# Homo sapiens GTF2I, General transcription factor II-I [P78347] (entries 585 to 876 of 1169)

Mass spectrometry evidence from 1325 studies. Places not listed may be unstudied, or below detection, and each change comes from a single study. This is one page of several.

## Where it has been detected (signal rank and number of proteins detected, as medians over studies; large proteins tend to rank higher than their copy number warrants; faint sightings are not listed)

- placenta barrier model  #1700 of 7000 (1 study)
- iPSC-derived neural stem cells  #770 of 1500 (1 study)
- pancreatic cancer cell lines  #1200 of 3500 (1 study)
- C-33 A cells  #740 of 1400 (1 study)
- iPSC-derived neural stem cells (Homo sapiens with Dengue virus)  #780 of 1500 (1 study)
- PC-3 and PC-3M cells  #1000 of 2600 (1 study)
- blood outgrowth endothelial cells  #1900 of 8300 (1 study)
- meningioma  #950 of 2100 (1 study)
- cerebellum  #1300 of 3700 (4 studies, 1200 to 1400)
- nasal epithelium ALI culture (Homo sapiens with Severe acute respiratory syndrome coronavirus 2)  #1300 of 4300 (1 study)
- skin fibroblasts  #1300 of 4300 (8 studies, middle half 1200 to 2100)
- ileum  #1200 of 3500 (1 study)
- skull bone marrow  #1400 of 4300 (1 study)
- adipose tissue mast cells  #1100 of 3000 (1 study)
- esophagus  #1200 of 3400 (5 studies, 300 to 1700)
- circulating osteoprogenitor cells  #1100 of 2900 (1 study)
- pheochromocytoma cells  #1300 of 3600 (1 study)
- UPMM3 cells  #1200 of 3200 (1 study)
- skin  #1200 of 3400 (9 studies, middle half 1000 to 1500)
- HCC1937 cells  #1300 of 4100 (1 study)
- bone marrow mesenchymal stromal cells  #1500 of 4800 (2 studies, 1400 to 1500)
- skin-derived mast cells  #1300 of 4100 (1 study)
- pelvis  #1600 of 5400 (1 study)
- MDA-MB-415 cells  #1300 of 4000 (1 study)
- lymph node  #960 of 2000 (1 study)
- U2OS cells  #1500 of 5200 (18 studies, middle half 920 to 2000)
- iPSC-derived endothelial cells  #1800 of 6700 (1 study)
- lung microvascular endothelial cells  #1500 of 4600 (1 study)
- skin mast cells  #1200 of 2900 (1 study)
- microglia  #1900 of 7200 (1 study)
- endothelial colony forming cells  #2000 of 8300 (1 study)
- LPS141 cells  #1800 of 6600 (1 study)
- liver metastasis  #1900 of 7000 (1 study)
- pelvis bone marrow  #1600 of 5500 (1 study)
- 143B cells  #1500 of 4500 (1 study)
- Tig120 fibroblasts  #1300 of 3500 (1 study)
- iPSC-derived midbrain dopaminergic neurons  #1900 of 6800 (2 studies, 1600 to 2100)
- BeWo b30 cells  #1400 of 4000 (1 study)
- cholangiocytes  #2000 of 7500 (1 study)
- trophectoderm stem cells  #1300 of 3000 (1 study)
- bronchial epithelial cells  #1700 of 5500 (1 study)
- OE19 cells  #1300 of 3200 (1 study)
- iris  #1200 of 2800 (1 study)
- jejunal enteroids  #1900 of 6700 (1 study)
- iPSC-derived neural stem cells (Homo sapiens with Zika virus)  #900 of 1500 (1 study)
- cytotrophoblast progenitor cells  #1300 of 2900 (1 study)
- anterior lens capsule  #1700 of 5500 (1 study)
- bronchial epithelial cells (Homo sapiens with Severe acute respiratory syndrome coronavirus 2)  #1700 of 5400 (1 study)
- trophoblast stem cells  #1700 of 5200 (2 studies)
- H1944 cells  #1200 of 2700 (1 study)
- Hs 766T cells  #1200 of 2400 (2 studies, 1100 to 1200)
- MEG-01 cells  #2000 of 7300 (2 studies, 1400 to 2700)
- head and neck squamous cell carcinoma tumor  #2300 of 9200 (1 study)
- Huh7 cells (Homo sapiens with Dengue virus)  #1000 of 1800 (1 study)
- SK-HEP-1 cells  #1400 of 3600 (1 study)
- QH cells  #1400 of 3500 (1 study)
- low-density neutrophils  #1400 of 3200 (1 study)
- colon mucosa  #1500 of 3700 (4 studies, 1200 to 1600)
- esophageal epithelium  #1200 of 2500 (1 study)
- HEL cells  #1800 of 5500 (1 study)
- HK-2 cells  #1700 of 4600 (2 studies, 960 to 2400)
- CD8+ T cells  #1300 of 2600 (3 studies, 830 to 1300)
- epidermal keratinocytes  #1400 of 3400 (2 studies, 1000 to 1800)
- internal thoracic artery endothelial cells  #1300 of 3000 (1 study)
- bronchial epithelial cells (Homo sapiens with Severe acute respiratory syndrome-related coronavirus)  #1800 of 5400 (1 study)
- UPMM2 cells  #1400 of 3000 (1 study)
- C3A cells  #1500 of 3400 (1 study)
- iPSC-derived macrophages  #2100 of 7200 (2 studies, 2000 to 2200)
- SiHa cells  #960 of 1400 (1 study)
- PANC-1 and stellate cell co-culture  #1200 of 2200 (1 study)
- podocytes  #1300 of 2700 (2 studies, 1000 to 1600)
- gastric tumor tissue immune cells  #1000 of 1600 (1 study)
- dermal fibroblasts  #2000 of 5700 (8 studies, middle half 1600 to 2200)
- metastatic tumor  #1200 of 2100 (1 study)
- CFPAC-1 cells  #1200 of 2200 (2 studies, 1000 to 1400)
- colorectal adenoma  #1900 of 5200 (2 studies, 1600 to 2200)
- triple-negative breast cancer cells  #1200 of 2300 (1 study)
- Huh7 cells (Homo sapiens with Zika virus)  #1100 of 1800 (1 study)
- skin organoid epidermis  #2200 of 7100 (1 study)
- HFF-1 cells (Homo sapiens with Monkeypox virus)  #1500 of 3000 (1 study)
- fibroblastic foci  #1400 of 2700 (1 study)
- aortic smooth muscle cells  #1900 of 5300 (1 study)
- HGEK-16 gingival keratinocytes  #1500 of 3100 (1 study)
- pancreatic β-like cell spheroids  #1300 of 2400 (1 study)
- perirhinal cortex  #1900 of 4900 (1 study)
- coronary artery smooth muscle cells  #1600 of 3600 (2 studies, 1000 to 2300)
- monocyte-derived macrophages  #1900 of 5000 (8 studies, middle half 1300 to 2400)
- germinal vesicle oocytes  #2100 of 6000 (1 study)
- adrenal medulla  #1400 of 2400 (1 study)
- foreskin fibroblasts  #1500 of 3000 (3 studies, 760 to 1700)
- Huh7 cells (Homo sapiens with Poliovirus)  #1200 of 1800 (1 study)
- transplanted colon organoids  #1900 of 4700 (1 study)
- brown adipocytes  #1600 of 3100 (1 study)
- skull  #1800 of 4200 (2 studies, 1700 to 2000)
- monocytes  #1600 of 3100 (2 studies, 1500 to 1600)
- intracellular in epithelial cells (Pseudomonas aeruginosa with Homo sapiens)  #1900 of 4200 (1 study)
- prefrontal cortex  #2700 of 8500 (1 study)
- hepatocytes  #1700 of 3500 (7 studies, 420 to 2400)
- olfactory bulb  #1600 of 3000 (2 studies, 1300 to 1900)
- right atrium  #2100 of 5200 (2 studies, 1600 to 2600)
- heart  #1800 of 3600 (2 studies, 910 to 2600)
- HGEK-16 gingival keratinocytes (Homo sapiens with Aggregatibacter aphrophilus with Aggregatibacter actinomycetemcomitans)  #1700 of 3300 (1 study)
- skeletal muscle myotubes  #1700 of 3300 (1 study)
- jejunal mucosa  #2400 of 6400 (1 study)
- cerebral cortex  #2200 of 5600 (3 studies, 1700 to 2200)
- meibomian gland carcinoma cells  #1800 of 3800 (1 study)
- 3D bone model  #1700 of 3300 (1 study)
- olfactory mucosa  #1700 of 3300 (1 study)
- intermediate monocytes  #1900 of 4100 (1 study)
- heart left ventricle  #2500 of 6800 (2 studies, 1900 to 3000)
- entorhinal cortex  #2100 of 4800 (1 study)
- appendix  #1400 of 2000 (1 study)
- liver  #2200 of 4800 (18 studies, middle half 1500 to 2400)
- HGEK-16 gingival keratinocytes (Homo sapiens with Aggregatibacter aphrophilus)  #1800 of 3300 (1 study)
- macrophages  #2000 of 3900 (1 study)
- exocrine pancreas parenchyma  #1600 of 2500 (1 study)
- low-grade serous ovarian cancer cells  #1800 of 3400 (1 study)
- subcutaneous adipose tissue  #2200 of 4800 (2 studies)
- glomerulus  #1700 of 2900 (2 studies, 1100 to 2300)
- alveolar type 2 epithelial cells  #1600 of 2600 (1 study)
- CA1 region of hippocampus  #2300 of 5300 (1 study)
- colon submucosa/wall  #1800 of 3000 (1 study)
- HepaRG cells  #1600 of 2400 (1 study)
- ascending colon  #1600 of 2300 (1 study)
- intestinal organoid monolayers (Homo sapiens with microbial community)  #2600 of 6300 (1 study)
- soleus muscle  #2500 of 5800 (1 study)
- primary hepatocytes  #2500 of 5400 (2 studies, 2400 to 2600)
- keratinocytes  #2100 of 4000 (5 studies, 920 to 2500)
- brainstem  #2200 of 4000 (1 study)
- skeletal muscle  #2400 of 4700 (3 studies, 2200 to 2800)
- blood neutrophils  #2400 of 5000 (1 study)
- HGEK-16 gingival keratinocytes (Homo sapiens with Aggregatibacter actinomycetemcomitans)  #2000 of 3300 (1 study)
- 2-cell embryo  #2800 of 6100 (1 study)
- cultured adipocytes  #2800 of 6000 (1 study)
- hepatocyte spheroids  #2000 of 3200 (3 studies, 540 to 2000)
- monocyte-derived mature dendritic cells  #2200 of 3900 (1 study)
- left ventricle  #2600 of 5000 (5 studies, 2400 to 3200)
- meninges  #2000 of 3100 (1 study)
- myotubes  #2200 of 3500 (2 studies, 1400 to 2900)
- interventricular septum  #2700 of 5400 (1 study)
- temporal cortex  #2600 of 4800 (2 studies, 2300 to 2800)
- left atrium  #2700 of 5300 (1 study)
- monocyte-derived mature dendritic cells (Homo sapiens with Human alphaherpesvirus 2)  #2300 of 3900 (1 study)
- limbal epithelial stem cells  #2400 of 4100 (1 study)
- mature monocyte-derived dendritic cells  #2400 of 3800 (1 study)
- monocyte-derived mature dendritic cells (Homo sapiens with Human alphaherpesvirus 1)  #2400 of 3900 (1 study)
- stratum corneum  #2300 of 3500 (1 study)
- HFF cells infected with parasites (Toxoplasma gondii with Homo sapiens)  #2500 of 4000 (1 study)
- substantia nigra  #2800 of 5000 (2 studies, 2200 to 3400)
- mature monocyte-derived dendritic cells (Homo sapiens with human herpesvirus 2)  #2400 of 3800 (1 study)
- middle temporal gyrus  #2300 of 3200 (1 study)
- jejunal enterocytes  #3100 of 6200 (1 study)
- femoral artery  #2400 of 3600 (1 study)
- cardiac fibroblasts  #2500 of 3900 (1 study)
- mature monocyte-derived dendritic cells (Homo sapiens with human herpesvirus 1)  #2500 of 3800 (1 study)
- hippocampus  #2600 of 4200 (3 studies, 2200 to 2700)
- adipocytes  #2600 of 3700 (2 studies, 2100 to 3000)
- colon goblet cells  #3600 of 6800 (1 study)
- thoracic aorta  #3700 of 6800 (1 study)
- myocardium  #3500 of 6000 (1 study)
- bronchoalveolar lavage fluid  #3100 of 4600 (1 study)

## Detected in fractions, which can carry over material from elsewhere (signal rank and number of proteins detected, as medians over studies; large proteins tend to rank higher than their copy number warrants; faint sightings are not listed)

- HAP1 cells, nucleus  #22 of 2400 (1 study)
- fibroblasts, nucleus  #89 of 6600 (1 study)
- fibroblasts, nucleus (Homo sapiens with Murine respirovirus)  #90 of 6600 (1 study)
- SK-BR-3 cells, membranes  #64 of 2500 (1 study)
- HEK293 cells, chromatin  #90 of 4500 (1 study)
- KBM-7 cells, chromatin  #97 of 3200 (1 study)
- BEAS-2B cells, nucleus  #110 of 3600 (1 study)
- REH cells, nucleus  #74 of 1400 (1 study)
- HD-MB03 cells, nucleus  #110 of 2200 (1 study)
- Jurkat cells, nucleus  #100 of 1900 (1 study)
- keratinocytes, integrin adhesion complexes  #96 of 1500 (1 study)
- HL-60 cells, nucleus  #110 of 1900 (1 study)
- RPE1 cells, chromatin  #180 of 4600 (1 study)
- MDS-L cells, nucleus  #140 of 2400 (1 study)
- HEK293 cells, soluble fraction  #200 of 4300 (1 study)
- HEK293F cells, nucleus  #240 of 5100 (1 study)
- K562 cells, NP-40-soluble fraction  #280 of 5400 (1 study)
- NCI-H358 cells in decellularized lung scaffold, extracellular matrix extract (Homo sapiens with Rattus norvegicus)  #210 of 3000 (1 study)
- BEL-1 cells, cell surface  #210 of 2300 (1 study)
- NB-EBC1 cells, plasma membrane  #310 of 5000 (1 study)
- SU-DHL-5 cells, chromatin  #260 of 3400 (1 study)
- Huh7 cells, nucleus  #300 of 4200 (1 study)
- BV-173 cells, cell surface  #240 of 2500 (1 study)
- glioblastoma cells, mitochondria-associated membranes  #430 of 7500 (1 study)
- Huh7 cells, cytoplasm  #380 of 5700 (1 study)
- pancreatic cancer cell lines, cell surface  #300 of 3600 (1 study)
- SEM cells, cell surface  #260 of 2400 (1 study)
- iPSC-derived cortical neurons, insoluble fraction  #300 of 3200 (1 study)
- SH-SY5Y cells, plasma membrane  #370 of 4600 (1 study)
- HEK293 cells, nucleoplasm  #340 of 3700 (2 studies, 330 to 350)
- plasma cells, cell surface  #350 of 3500 (1 study)
- KG-1a cells, SMA-resistant membranes  #300 of 2700 (1 study)
- fetal cortex cerebroids, soluble ECM fraction  #310 of 2800 (1 study)
- foreskin fibroblasts, nucleus  #400 of 4500 (1 study)
- HEK293 cells, polysome fractions 11-20  #300 of 2300 (1 study)
- HCT116 cells, cytoplasm  #360 of 3200 (1 study)
- HEK293T cells, FUS droplets  #310 of 2400 (1 study)
- KOPN-8 cells, cell surface  #310 of 2100 (1 study)
- BLaER1 cells, chromatin  #470 of 4800 (1 study)
- ARH-77 cells, cell surface  #350 of 2500 (1 study)
- SUP-B15 cells, cell surface  #350 of 2300 (1 study)
- HCT116 cells, nucleus  #410 of 3100 (4 studies, 120 to 880)
- HBEC34-KT cells, culture medium  #530 of 5000 (1 study)
- RS4;11 cells, cell surface  #380 of 2600 (1 study)
- SH-SY5Y cells, cell surface  #360 of 2300 (1 study)
- HEK293 cells, nucleus  #270 of 1200 (1 study)
- pancreatic cancer cell lines, culture medium  #500 of 4100 (1 study)
- NCI-H358 tumoroids, extracellular matrix extract  #400 of 2500 (1 study)
- RPMI 8226 cells, cell surface  #400 of 2600 (2 studies, 360 to 450)
- HEK293 cells, polysome fractions 9-10  #430 of 2900 (1 study)
- foreskin fibroblasts, cytoplasm  #620 of 5900 (1 study)
- retina, RIPA buffer extract  #550 of 4600 (1 study)
- L363 cells, cell surface  #440 of 3000 (1 study)
- PC-3 cells, extracellular vesicles  #500 of 3600 (1 study)
- LNCaP cells, extracellular vesicles  #520 of 3800 (1 study)
- Ewing sarcoma xenograft tumors, plasma membrane (Homo sapiens with Mus musculus)  #360 of 1800 (1 study)
- SiHa cells, cytoplasm  #390 of 2200 (1 study)
- brain microvessels, microvessels  #350 of 1600 (1 study)
- PNT2 cells, membranes  #480 of 3000 (1 study)
- iPSC-derived cardiac fibroblast matrix, decellularized extracellular matrix  #680 of 5700 (1 study)
- IMR-90 cells, insoluble fraction  #780 of 7300 (1 study)
- EBV B lymphoblastoid cells, cell surface  #480 of 2700 (1 study)
- REH cells, cell surface  #440 of 2300 (1 study)
- angular gyrus, sarkosyl-insoluble fraction  #810 of 7500 (1 study)
- SK-N-AS cells, plasma membrane  #620 of 4400 (1 study)
- PC-3 cells, membranes  #630 of 4600 (1 study)
- MCF-7 cells, extracellular vesicles  #450 of 2300 (2 studies, 430 to 480)
- C-33 A cells, cytoplasm  #450 of 2300 (1 study)
- rhabdomyosarcoma cells, membranes  #640 of 4500 (1 study)
- TOM-1 cells, cell surface  #460 of 2300 (1 study)
- HEK293T cells, microsomes  #780 of 6400 (1 study)
- MDA-MB-231 cells, nucleus  #680 of 4600 (1 study)
- AMO-1 cells, cell surface  #520 of 2600 (3 studies, 310 to 620)
- HEK293T cells, lysosomes  #540 of 2700 (1 study)
- MCF7 cells, membrane and organelle fraction  #440 of 1800 (1 study)
- HEK293 cells, Sarkosyl-soluble fraction  #600 of 3300 (1 study)
- SK-N-BE(2)-C cells, plasma membrane  #790 of 4900 (1 study)
- fetal cortex cerebroids, cellular CHAPS-soluble fraction  #590 of 2700 (1 study)
- colorectal cancer cell lines, culture medium  #720 of 4100 (1 study)
- MOLM-13 cells, mitochondria  #520 of 2100 (1 study)
- HCT116 cells, membranes  #700 of 3800 (1 study)
- MM.1S cells, cell surface  #620 of 2900 (1 study)
- lung cancer cell lines, culture medium  #770 of 4100 (1 study)
- HEK293F cells, sucrose cushion pellet  #540 of 2000 (1 study)
- KM12L4a cells, culture medium  #640 of 2700 (1 study)
- fibroblasts, organelles  #990 of 6700 (1 study)
- cancer-associated fibroblasts, culture medium  #810 of 4100 (1 study)
- frontal cortex, sarkosyl-insoluble fraction  #630 of 2100 (1 study)
- Caco-2 cells, membranes  #720 of 2600 (1 study)
- MIA PaCa-2 cells, membranes  #680 of 2300 (1 study)
- NBL-S cells, plasma membrane  #1000 of 4800 (1 study)
- pancreatic cancer cell lines, nucleus  #760 of 2800 (1 study)
- IMR-5 cells, plasma membrane  #980 of 4500 (1 study)
- U2OS cells, nucleus  #810 of 3100 (1 study)
- cerebral cortex, microvessels  #1100 of 6100 (1 study)
- IMR-90 cells, soluble fraction  #1300 of 7100 (1 study)
- HEK293 cells, mitochondria  #1200 of 5200 (4 studies, 470 to 1400)
- fibroblasts, organelles (Homo sapiens with Murine respirovirus)  #1400 of 6700 (1 study)
- HEK293F cells, cytoplasm  #1300 of 5700 (1 study)
- HEK293F cells, microsomes  #1000 of 3500 (1 study)
- neuroblastoma xenograft, plasma membrane  #1100 of 4300 (1 study)
- NGP cells, plasma membrane  #1300 of 5500 (1 study)
- metastatic melanoma tissue, extracellular vesicles  #1400 of 6000 (1 study)
- K562 cells, lysosomes  #1100 of 3700 (1 study)
- LS1034 cells, culture medium  #1400 of 5700 (1 study)
- A549 cells, late endosomes (Homo sapiens with Influenza A virus)  #1700 of 7200 (1 study)
- A549 cells, early endosomes (Homo sapiens with Influenza A virus)  #1900 of 7400 (1 study)
- engineered vascular tissue, ECM-enriched extract (guanidine)  #2000 of 7800 (1 study)
- engineered vascular tissue, soluble extract  #2200 of 8100 (1 study)

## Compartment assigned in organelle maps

- nucleus  NCI-H1568 cells, NCI-H1975 cells, NCI-H2009 cells, NCI-H727 cells, U2OS cells, liver, HEK293 cells, SGBS preadipocytes, iNeurons
- chromatin  U2OS cells, THP-1 cells, CFBE41o- cells, A549 cells

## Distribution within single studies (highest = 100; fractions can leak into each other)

- HCC1187 cells 100, HCC1569 cells 97, SK-BR-3 cells 48, MCF7 cells 45, down to LCC2 cells 23
- HCC2157 cells 100, MDA-MB-453 cells 53, HCC1599 cells 45, HCC1937 cells 44, down to SUM185PE cells 38
- neural progenitor cells 100, induced pluripotent stem cells 85, cortical neurons 47
- embryoid bodies 100, induced pluripotent stem cells 88, foreskin fibroblasts 40
- embryoid bodies 100, embryonic stem cells 94, foreskin fibroblasts 56
- embryonic stem cells 100, embryoid bodies 70, foreskin fibroblasts 53
- RS4;11 cells 100, KG-1 cells 79, NB4 cells 77, EOL-1 cells 54, down to HEL92.1.7 cells 18
- SH-4 cells 100, SK-MEL-3 cells 95, RPMI-7951 cells 68, A375 cells 57, down to SK-MEL-1 cells 38
- Kasumi-9 cells 100, COG-LL-319h cells 77, LC4-1 cells 73, ALL-SIL cells 65, down to A3 cells 8
- COG-LL-402h cells 100, 380 cells 96, SEM cells 80, PEER cells 79, down to KARPAS-45 cells 22
- COR-L24 cells 100, TT cells 52, KYSE-270 cells 52, SU.86.86 cells 44
- PL45 cells 100, MIA PaCa-2 cells 93, AsPC-1 cells 73, Hs 766T cells 24
- embryonic stem cells 100, 2102Ep cells 42, foreskin fibroblasts 7
- SK-BR-3 cells membranes 100, PNT2 cells membranes 28, Caco-2 cells membranes 22
- induced pluripotent stem cells 100, HUVEC 16, iPSC-derived endothelial cells 16
- HEK293T cells 100, HCT116 cells 66, RPE1 cells 63, U2OS cells 23
- Hep3B cells 100, HuH-1 cells 91, PH5CH hepatocytes 78, Huh7 cells 78, down to HLF cells 30
- MCF7 cells 100, NCI-H1975 cells 70, A431 cells 58, NCI-H2030 cells 52, down to LPS141 cells 30
- Panc 10.05 cells 100, AsPC-1 cells 67, MIA PaCa-2 cells 49, HPAC cells 42, down to PANC-1 cells 39
- MCF7 cells 100, HEK293 cells 91, A549 cells 89, GAMG cells 79, down to U2OS cells 16